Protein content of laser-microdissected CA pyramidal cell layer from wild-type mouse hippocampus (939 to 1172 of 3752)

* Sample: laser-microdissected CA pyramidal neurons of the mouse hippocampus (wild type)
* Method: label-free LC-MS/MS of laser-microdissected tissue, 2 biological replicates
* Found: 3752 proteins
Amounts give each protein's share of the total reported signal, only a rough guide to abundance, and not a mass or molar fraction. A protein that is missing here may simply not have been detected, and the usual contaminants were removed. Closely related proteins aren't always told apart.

Gephyrin (Gphn) [Q8BUV3]: 0.021%; 5'-nucleotidase domain-containing protein 3 (Nt5dc3) [Q3UHB1]: 0.021%; Vacuolar protein sorting-associated protein 51 homolog (Vps51) [Q3UVL4]: 0.021%; Acyl carrier protein, mitochondrial (Ndufab1) [Q9CR21]: 0.021%; WW domain-binding protein 2 (Wbp2) [P97765]: 0.021%; Coronin-1C (Coro1c) [Q9WUM4]: 0.02%; Ganglioside-induced differentiation-associated protein 1 (Gdap1) [O88741]: 0.02%; Aminopeptidase B (Rnpep) [Q8VCT3]: 0.02%; Serine/threonine-protein kinase TAO1 (Taok1) [Q5F2E8]: 0.02%; Serine/arginine-rich splicing factor 5 (Srsf5) [O35326]: 0.02%.
26S proteasome non-ATPase regulatory subunit 6 (Psmd6) [Q99JI4]: 0.02%; Lactoylglutathione lyase (Glo1) [Q9CPU0]: 0.02%; Protein furry homolog (Fry) [E9Q8I9]: 0.02%; Sodium/calcium exchanger 2 (Slc8a2) [Q8K596]: 0.02%; DnaJ homolog subfamily B member 11 (Dnajb11) [Q99KV1]: 0.02%; Laminin subunit beta-2 (Lamb2) [Q61292]: 0.02%; Thioredoxin-related transmembrane protein 4 (Tmx4) [Q8C0L0]: 0.02%; Brefeldin A-inhibited guanine nucleotide-exchange protein 2 (Arfgef2) [A2A5R2]: 0.02%; Aldehyde dehydrogenase, mitochondrial (Aldh2) [P47738]: 0.02%; BTB/POZ domain-containing protein KCTD12 (Kctd12) [Q6WVG3]: 0.02%.
Adenosine 5'-monophosphoramidase HINT2 (Hint2) [Q9D0S9]: 0.02%; Splicing factor 3B subunit 1 (Sf3b1) [Q99NB9]: 0.02%; Dedicator of cytokinesis protein 4 (Dock4) [P59764]: 0.02%; Heat shock-related 70 kDa protein 2 (Hspa2) [P17156]: 0.02%; Heterogeneous nuclear ribonucleoprotein U-like protein 1 (Hnrnpul1) [Q8VDM6]: 0.02%; Solute carrier family 2, facilitated glucose transporter member 1 (Slc2a1) [P17809]: 0.02%; Neurabin-2 (Ppp1r9b) [Q6R891]: 0.02%; Centriole, cilia and spindle-associated protein (Ccsap) [Q8QZT2]: 0.02%; Glutathione S-transferase LANCL1 (Lancl1) [O89112]: 0.02%; U6 snRNA-associated Sm-like protein LSm8 (Lsm8) [Q6ZWM4]: 0.02%.
Apolipoprotein A-I (Apoa1) [Q00623]: 0.02%; Lysophosphatidylserine lipase ABHD12 (Abhd12) [Q99LR1]: 0.02%; Pyruvate carboxylase, mitochondrial (Pc) [Q05920]: 0.02%; Translin (Tsn) [Q62348]: 0.019%; Eukaryotic translation initiation factor 3 subunit L (Eif3l) [Q8QZY1]: 0.019%; Myeloid leukemia factor 2 (Mlf2) [Q99KX1]: 0.019%; Claudin-11 (Cldn11) [Q60771]: 0.019%; Neurobeachin (Nbea) [Q9EPN1]: 0.019%; RuvB-like 1 (Ruvbl1) [P60122]: 0.019%; Transformer-2 protein homolog beta (Tra2b) [P62996]: 0.019%.
Eukaryotic translation initiation factor 3 subunit D (Eif3d) [O70194]: 0.019%; SUMO-activating enzyme subunit 1 (Sae1) [Q9R1T2]: 0.019%; 26S proteasome regulatory subunit 4 (Psmc1) [P62192]: 0.019%; Misshapen-like kinase 1 (Mink1) [Q9JM52]: 0.019%; Adenylosuccinate synthetase isozyme 2 (Adss2) [P46664]: 0.019%; DmX-like protein 2 (Dmxl2) [Q8BPN8]: 0.019%; ADP-ribosylation factor-like protein 8B (Arl8b) [Q9CQW2]: 0.019%; Tetraspanin-7 (Tspan7) [Q62283]: 0.019%; U1 small nuclear ribonucleoprotein 70 kDa (Snrnp70) [Q62376]: 0.019%; Proteasome subunit alpha type-1 (Psma1) [Q9R1P4]: 0.019%.
Bcl-2-associated transcription factor 1 (Bclaf1) [Q8K019]: 0.019%; Protein NDRG3 (Ndrg3) [Q9QYF9]: 0.019%; Nuclear mitotic apparatus protein 1 (Numa1) [E9Q7G0]: 0.019%; Dynein light chain roadblock-type 1 (Dynlrb1) [P62627]: 0.019%; (E3-independent) E2 ubiquitin-conjugating enzyme UBE2O (Ube2o) [Q6ZPJ3]: 0.019%; Septin-6 (Septin6) [Q9R1T4]: 0.019%; COP9 signalosome complex subunit 4 (Cops4) [O88544]: 0.019%; ATP-dependent RNA helicase DDX42 (Ddx42) [Q810A7]: 0.019%; Talin-2 (Tln2) [Q71LX4]: 0.019%; Neuronal growth regulator 1 (Negr1) [Q80Z24]: 0.019%.
Cold shock domain-containing protein E1 (Csde1) [Q91W50]: 0.019%; Pyridoxal kinase (Pdxk) [Q8K183]: 0.019%; Ras-related protein Rab-5A (Rab5a) [Q9CQD1]: 0.019%; Thymosin beta-10 (Tmsb10) [Q6ZWY8]: 0.019%; Guanine nucleotide-binding protein G(z) subunit alpha (Gnaz) [O70443]: 0.019%; Eukaryotic translation initiation factor 4B (Eif4b) [Q8BGD9]: 0.019%; Arylsulfatase B (Arsb) [P50429]: 0.019%; Coatomer subunit alpha (Copa) [Q8CIE6]: 0.019%; Tropomyosin alpha-1 chain (Tpm1) [P58771]: 0.019%; Apoptosis inhibitor 5 (Api5) [O35841]: 0.019%.
Histone deacetylase complex subunit SAP18 (Sap18) [O55128]: 0.019%; SLIT-ROBO Rho GTPase-activating protein 3 (Srgap3) [Q812A2]: 0.019%; Very-long-chain (3R)-3-hydroxyacyl-CoA dehydratase 3 (Hacd3) [Q8K2C9]: 0.019%; 3-hydroxyacyl-CoA dehydrogenase type-2 (Hsd17b10) [O08756]: 0.019%; Soluble lamin-associated protein of 75 kDa (Fam169a) [Q5XG69]: 0.019%; Protein NDRG4 (Ndrg4) [Q8BTG7]: 0.019%; Ephrin type-A receptor 4 (Epha4) [Q03137]: 0.019%; ERC protein 2 (Erc2) [Q6PH08]: 0.019%; Cytoskeleton-associated protein 5 (Ckap5) [A2AGT5]: 0.019%; Sorting and assembly machinery component 50 homolog (Samm50) [Q8BGH2]: 0.019%.
Ribosome-binding protein 1 (Rrbp1) [Q99PL5]: 0.019%; Inositol polyphosphate 1-phosphatase (Inpp1) [P49442]: 0.019%; Disks large homolog 2 (Dlg2) [Q91XM9]: 0.019%; Small COPII coat GTPase SAR1A (Sar1a) [P36536]: 0.019%; Coatomer subunit delta (Arcn1) [Q5XJY5]: 0.019%; Phosphatidylinositol 5-phosphate 4-kinase type-2 beta (Pip4k2b) [Q80XI4]: 0.018%; Glycogen phosphorylase, muscle form (Pygm) [Q9WUB3]: 0.018%; Thioredoxin reductase 2, mitochondrial (Txnrd2) [Q9JLT4]: 0.018%; UDP-N-acetylglucosamine--peptide N-acetylglucosaminyltransferase 110 kDa subunit (Ogt) [Q8CGY8]: 0.018%; DnaJ homolog subfamily B member 6 (Dnajb6) [O54946]: 0.018%.
Fatty acid-binding protein, heart (Fabp3) [P11404]: 0.018%; Ermin (Ermn) [Q5EBJ4]: 0.018%; Eukaryotic translation initiation factor 4 gamma 1 (Eif4g1) [Q6NZJ6]: 0.018%; Amyloid-beta precursor protein (App) [P12023]: 0.018%; Small nuclear ribonucleoprotein G (Snrpg) [P62309]: 0.018%; WD repeat-containing protein 7 (Wdr7) [Q920I9]: 0.018%; Alpha-crystallin B chain (Cryab) [P23927]: 0.018%; Vigilin (Hdlbp) [Q8VDJ3]: 0.018%; Protein NipSnap homolog 2 (Nipsnap2) [O55126]: 0.018%; Synaptobrevin homolog YKT6 (Ykt6) [Q9CQW1]: 0.018%.
Dihydropyrimidinase-related protein 5 (Dpysl5) [Q9EQF6]: 0.018%; Sorting nexin-3 (Snx3) [O70492]: 0.018%; Putative phospholipase B-like 2 (Plbd2) [Q3TCN2]: 0.018%; DnaJ homolog subfamily C member 8 (Dnajc8) [Q6NZB0]: 0.018%; Eukaryotic translation initiation factor 3 subunit I (Eif3i) [Q9QZD9]: 0.018%; Guanine nucleotide-binding protein G(i) subunit alpha-2 (Gnai2) [P08752]: 0.018%; Tubulin-specific chaperone A (Tbca) [P48428]: 0.018%; Band 4.1-like protein 1 (Epb41l1) [Q9Z2H5]: 0.018%; Short coiled-coil protein (Scoc) [Q78YZ6]: 0.018%; Cell cycle and apoptosis regulator protein 2 (Ccar2) [Q8VDP4]: 0.018%.
Arfaptin-2 (Arfip2) [Q8K221]: 0.018%; Nesprin-1 (Syne1) [Q6ZWR6]: 0.018%; Ganglioside-induced differentiation-associated protein 1-like 1 (Gdap1l1) [Q8VE33]: 0.018%; U5 small nuclear ribonucleoprotein 200 kDa helicase (Snrnp200) [Q6P4T2]: 0.018%; Sepiapterin reductase (Spr) [Q64105]: 0.018%; ATP-dependent RNA helicase DHX15 (Dhx15) [O35286]: 0.018%; Noelin (Olfm1) [O88998]: 0.018%; Small ribosomal subunit protein uS19 (Rps15) [P62843]: 0.018%; cAMP-dependent protein kinase type II-alpha regulatory subunit (Prkar2a) [P12367]: 0.018%; Ran GTPase-activating protein 1 (Rangap1) [P46061]: 0.018%.
Regulator of nonsense transcripts 1 (Upf1) [Q9EPU0]: 0.018%; Cysteine--tRNA ligase, cytoplasmic (Cars1) [Q9ER72]: 0.018%; Peroxiredoxin-like 2A (Prxl2a) [Q9CYH2]: 0.018%; AP-3 complex subunit beta-2 (Ap3b2) [Q9JME5]: 0.017%; Low molecular weight phosphotyrosine protein phosphatase (Acp1) [Q9D358]: 0.017%; Neuronal calcium sensor 1 (Ncs1) [Q8BNY6]: 0.017%; Enoyl-CoA hydratase, mitochondrial (Echs1) [Q8BH95]: 0.017%; Mitochondrial carrier homolog 2 (Mtch2) [Q791V5]: 0.017%; Histone H2A.V (H2az2/H2az1) [Q3THW5]: 0.017%; Syntaxin-8 (Stx8) [O88983]: 0.017%.
Calcium/calmodulin-dependent protein kinase type II subunit gamma (Camk2g) [Q923T9]: 0.017%; Serine/threonine-protein phosphatase 2A 55 kDa regulatory subunit B alpha isoform (Ppp2r2a) [Q6P1F6]: 0.017%; Histone H2B type 3-B (H2bc26) [Q8CGP0]: 0.017%; Immunoglobulin superfamily member 8 (Igsf8) [Q8R366]: 0.017%; Fatty-acid amide hydrolase 1 (Faah) [O08914]: 0.017%; COP9 signalosome complex subunit 5 (Cops5) [O35864]: 0.017%; Cleavage and polyadenylation specificity factor subunit 6 (Cpsf6) [Q6NVF9]: 0.017%; Monoacylglycerol lipase ABHD6 (Abhd6) [Q8R2Y0]: 0.017%; Phosphatidylinositol 5-phosphate 4-kinase type-2 gamma (Pip4k2c) [Q91XU3]: 0.017%; Calcium uniporter protein, mitochondrial (Mcu) [Q3UMR5]: 0.017%.
Neurocan core protein (Ncan) [P55066]: 0.017%; Moesin (Msn) [P26041]: 0.017%; LIM and SH3 domain protein 1 (Lasp1) [Q61792]: 0.017%; Ryanodine receptor 2 (Ryr2) [E9Q401]: 0.017%; 26S proteasome non-ATPase regulatory subunit 3 (Psmd3) [P14685]: 0.017%; Asparagine--tRNA ligase, cytoplasmic (Nars1) [Q8BP47]: 0.017%; Isoleucine--tRNA ligase, cytoplasmic (Iars1) [Q8BU30]: 0.017%; Phosphoserine aminotransferase (Psat1) [Q99K85]: 0.017%; Toll-interacting protein (Tollip) [Q9QZ06]: 0.017%; Glutaredoxin-3 (Glrx3) [Q9CQM9]: 0.017%.
Coatomer subunit beta' (Copb2) [O55029]: 0.017%; NEDD8-conjugating enzyme Ubc12 (Ube2m) [P61082]: 0.017%; Acidic leucine-rich nuclear phosphoprotein 32 family member B (Anp32b) [Q9EST5]: 0.017%; Protein mago nashi homolog (Magoh/Magohb) [P61327]: 0.017%; Homer protein homolog 1 (Homer1) [Q9Z2Y3]: 0.017%; Solute carrier family 2, facilitated glucose transporter member 3 (Slc2a3) [P32037]: 0.017%; Proteasome activator complex subunit 3 (Psme3) [P61290]: 0.017%; UTP--glucose-1-phosphate uridylyltransferase (Ugp2) [Q91ZJ5]: 0.017%; Eukaryotic translation initiation factor 3 subunit K (Eif3k) [Q9DBZ5]: 0.017%; Kinectin (Ktn1) [Q61595]: 0.017%.
CYFIP-related Rac1 interactor A (Cyria) [Q8BHZ0]: 0.017%; Centromere protein V (Cenpv) [Q9CXS4]: 0.017%; S-adenosylmethionine synthase isoform type-2 (Mat2a) [Q3THS6]: 0.017%; Serine/arginine repetitive matrix protein 2 (Srrm2) [Q8BTI8]: 0.017%; Annexin A7 (Anxa7) [Q07076]: 0.017%; Connector enhancer of kinase suppressor of ras 2 (Cnksr2) [Q80YA9]: 0.017%; Casein kinase II subunit alpha' (Csnk2a2) [O54833]: 0.017%; Plexin-A4 (Plxna4) [Q80UG2]: 0.017%; Dynactin subunit 1 (Dctn1) [O08788]: 0.017%; Eukaryotic initiation factor 4A-III (Eif4a3) [Q91VC3]: 0.017%.
Acylglycerol kinase, mitochondrial (Agk) [Q9ESW4]: 0.017%; Luc7-like protein 3 (Luc7l3) [Q5SUF2]: 0.017%; Vesicular inhibitory amino acid transporter (Slc32a1) [O35633]: 0.017%; Tumor protein D54 (Tpd52l2) [Q9CYZ2]: 0.017%; Ras-related protein Rab-12 (Rab12) [P35283]: 0.017%; Protein transport protein Sec61 subunit alpha isoform 1 (Sec61a1) [P61620]: 0.017%; MAP7 domain-containing protein 2 (Map7d2) [A2AG50]: 0.017%; GMP synthase [glutamine-hydrolyzing] (Gmps) [Q3THK7]: 0.017%; Hydroxyacylglutathione hydrolase, mitochondrial (Hagh) [Q99KB8]: 0.017%; D-3-phosphoglycerate dehydrogenase (Phgdh) [Q61753]: 0.017%.
Proteasome subunit beta type-3 (Psmb3) [Q9R1P1]: 0.017%; EPM2A-interacting protein 1 (Epm2aip1) [Q8VEH5]: 0.017%; Alpha-actinin-4 (Actn4) [P57780]: 0.017%; Electron transfer flavoprotein-ubiquinone oxidoreductase, mitochondrial (Etfdh) [Q921G7]: 0.016%; Alpha-2-macroglobulin receptor-associated protein (Lrpap1) [P55302]: 0.016%; Thyroid hormone receptor-associated protein 3 (Thrap3) [Q569Z6]: 0.016%; Dual specificity mitogen-activated protein kinase kinase 4 (Map2k4) [P47809]: 0.016%; Secretogranin-1 (Chgb) [P16014]: 0.016%; Translocon-associated protein subunit delta (Ssr4) [Q62186]: 0.016%; Proteasome subunit beta type-2 (Psmb2) [Q9R1P3]: 0.016%.
Kelch repeat and BTB domain-containing protein 11 (Kbtbd11) [Q8BNW9]: 0.016%; Peptidyl-prolyl cis-trans isomerase NIMA-interacting 1 (Pin1) [Q9QUR7]: 0.016%; Neuromodulin (Gap43) [P06837]: 0.016%; Diphosphoinositol polyphosphate phosphohydrolase 1 (Nudt3) [Q9JI46]: 0.016%; Far upstream element-binding protein 1 (Fubp1) [Q91WJ8]: 0.016%; Breast carcinoma-amplified sequence 1 homolog (Bcas1) [Q80YN3]: 0.016%; Rho guanine nucleotide exchange factor 2 (Arhgef2) [Q60875]: 0.016%; Protein Hook homolog 3 (Hook3) [Q8BUK6]: 0.016%; Synaptoporin (Synpr) [Q8BGN8]: 0.016%; COP9 signalosome complex subunit 3 (Cops3) [O88543]: 0.016%.
Ras-related protein Rab-3D (Rab3d) [P35276]: 0.016%, found in 1 of 2; RNA-binding protein EWS (Ewsr1) [Q61545]: 0.016%; DNA damage-binding protein 1 (Ddb1) [Q3U1J4]: 0.016%; Protein phosphatase 1H (Ppm1h) [Q3UYC0]: 0.016%; Uncharacterized protein KIAA0513 (Kiaa0513) [Q8R0A7]: 0.016%; Protein transport protein Sec31A (Sec31a) [Q3UPL0]: 0.016%; Ubiquitin carboxyl-terminal hydrolase isozyme L3 (Uchl3/Uchl4) [Q9JKB1]: 0.016%; Branched-chain-amino-acid aminotransferase, cytosolic (Bcat1) [P24288]: 0.016%; Transmembrane emp24 domain-containing protein 4 (Tmed4) [Q8R1V4]: 0.016%; Long-chain-fatty-acid--CoA ligase 6 (Acsl6) [Q91WC3]: 0.016%.
Phosphatidylinositol 4-phosphate 5-kinase type-1 gamma (Pip5k1c) [O70161]: 0.016%; Early endosome antigen 1 (Eea1) [Q8BL66]: 0.016%; N-terminal EF-hand calcium-binding protein 2 (Necab2) [Q91ZP9]: 0.016%; CDP-diacylglycerol--inositol 3-phosphatidyltransferase (Cdipt) [Q8VDP6]: 0.016%; Sodium/calcium exchanger 1 (Slc8a1) [P70414]: 0.016%; 3'(2'),5'-bisphosphate nucleotidase 1 (Bpnt1) [Q9Z0S1]: 0.016%; SWI/SNF complex subunit SMARCC2 (Smarcc2) [Q6PDG5]: 0.016%; PRA1 family protein 3 (Arl6ip5) [Q8R5J9]: 0.016%; Prolyl endopeptidase (Prep) [Q9QUR6]: 0.016%; N-alpha-acetyltransferase 15, NatA auxiliary subunit (Naa15) [Q80UM3]: 0.016%.
Sphingomyelin phosphodiesterase (Smpd1) [Q04519]: 0.016%; Acidic leucine-rich nuclear phosphoprotein 32 family member E (Anp32e) [P97822]: 0.016%; Splicing factor U2AF 35 kDa subunit (U2af1) [Q9D883]: 0.016%; Ribosomal protein eL22-like 1 (Rpl22l1) [Q9D7S7]: 0.016%; Gamma-adducin (Add3) [Q9QYB5]: 0.016%; Disintegrin and metalloproteinase domain-containing protein 11 (Adam11) [Q9R1V4]: 0.016%; Atlastin-1 (Atl1) [Q8BH66]: 0.016%; Threonine--tRNA ligase 2, cytoplasmic (Tars3) [Q8BLY2]: 0.016%; ADP-ribosylation factor 5 (Arf5) [P84084]: 0.016%; mRNA cap guanine-N(7) methyltransferase (Rnmt) [Q9D0L8]: 0.016%.
Catenin alpha-2 (Ctnna2) [Q61301]: 0.016%; Reticulocalbin-2 (Rcn2) [Q8BP92]: 0.016%; Sodium-driven chloride bicarbonate exchanger (Slc4a10) [Q5DTL9]: 0.016%; Hemicentin-2 (Hmcn2) [A2AJ76]: 0.016%.